# Oryza sativa Os03g63910, Chloroplastic RNA-binding protein, with alternative splicing isoforms

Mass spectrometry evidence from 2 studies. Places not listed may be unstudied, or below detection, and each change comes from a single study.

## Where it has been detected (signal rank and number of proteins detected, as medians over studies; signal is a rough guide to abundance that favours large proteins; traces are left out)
  leaf	#3000 of 7700 (2 studies, 2900 to 3100)
  seed	#3700 of 6000 (1 study)

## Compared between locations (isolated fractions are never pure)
  Oryza sativa; seed vs leaf: 1.8x lower (n=3)